# Tyrosine-protein kinase Abl (Abl) in Drosophila melanogaster

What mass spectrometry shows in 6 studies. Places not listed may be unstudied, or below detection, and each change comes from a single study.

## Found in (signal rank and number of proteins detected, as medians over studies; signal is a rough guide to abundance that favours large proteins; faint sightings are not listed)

- prepupa: no. 710 of 6900 (1 study)
- head: no. 1500 of 5800 (2 studies, 100 to 2900)
- S2R+ cells: no. 2000 of 4200 (1 study)

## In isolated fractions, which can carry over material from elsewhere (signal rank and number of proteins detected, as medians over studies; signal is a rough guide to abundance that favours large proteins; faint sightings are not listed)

- S2 cells, lipid droplets: no. 1100 of 4100 (1 study)

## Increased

- Drosophila S2R+ cells; Fl(2)d knockdown vs lacZ control knockdown: 1.7x (n=4)

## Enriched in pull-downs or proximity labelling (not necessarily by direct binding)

- anti-GFP pull-downs from salivary glands of third instar Drosophila melanogaster larvae; MIM-Emerald pull-down vs yw control pull-down: 3.9x (n=4)